== Apol9b Apolipoprotein L 9b in Mus musculus [Q8C7I4] ==

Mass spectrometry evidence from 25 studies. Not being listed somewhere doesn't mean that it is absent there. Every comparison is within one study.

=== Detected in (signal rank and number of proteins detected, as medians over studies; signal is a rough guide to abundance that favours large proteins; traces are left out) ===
• small intestine  no. 2100 of 5200 (1 study)
• liver  no. 3000 of 5700 (18 studies, middle half 2500 to 3800)

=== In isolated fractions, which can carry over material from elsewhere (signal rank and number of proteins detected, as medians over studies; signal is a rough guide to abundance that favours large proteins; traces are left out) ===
• primary hepatocytes, insoluble fraction  no. 570 of 2200 (1 study)
• liver, nuclear extract  no. 1300 of 6500 (1 study)

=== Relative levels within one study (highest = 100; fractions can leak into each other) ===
• small intestine 100, liver 39, large intestine 16

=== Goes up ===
• liver of mice | CDAHFD vs regular chow | 1.9-fold (n=6)
• livers of adult female mice after 24 h fasting | hepatocyte Tsc1 knockout vs wild type | 2.7-fold (n=4)
• livers of adult female mice after 24 h fasting | hepatocyte Tsc1 knockout with RagA GTP vs wild type | 2.3-fold (n=4)
• liver of mice | old (19-21 months) vs young adult (3-4 months) | quantified only in Old (n=5)
• liver of adult mice fed a high-fat, high-fructose, high-cholesterol (HFFC) diet | arachidonic acid-rich ARASCO oil diet vs standard HFFC diet, in Faah S268D knock-in mice | 1.8-fold (n=7)
• liver of adult mice | ACE2 knockout vs wild type | 1.5-fold (n=4)

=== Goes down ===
• C2C12 mouse myoblast cells | Zbed6 knockout vs wild type | 3.3-fold
• mouse HL-1 cardiomyocyte cells | hypoxia (10% O2) 48 h vs normoxia | 3.8-fold (n=3)
• ultrapure mitochondria isolated from liver of adult male C57BL/6N mice on a chow diet | IMT vs vehicle, both on a chow diet | 2.1-fold (n=3)

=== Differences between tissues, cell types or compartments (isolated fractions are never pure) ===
• Mus musculus nuclear extract | kidney vs liver, ZT7 | quantified only in Liver ZT7 (n=3)
• Mus musculus nuclear extract | lung vs liver, ZT7 | quantified only in Liver ZT7 (n=3)